Cricetulus griseus I79_020113 (40S ribosomal protein S25) [G3I979]

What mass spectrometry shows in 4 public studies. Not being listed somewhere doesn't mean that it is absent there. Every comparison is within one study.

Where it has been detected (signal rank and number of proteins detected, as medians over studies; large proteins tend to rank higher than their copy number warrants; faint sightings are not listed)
- CHO-K1GS cells — rank 42 of 4700 (1 study)
- CHO-K1 cells — rank 71 of 4400 (3 studies, 42 to 1400)

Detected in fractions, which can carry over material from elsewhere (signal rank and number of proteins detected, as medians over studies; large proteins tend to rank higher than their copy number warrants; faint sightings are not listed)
- CHO cells, subcellular fractions pooled — rank 130 of 4600 (1 study)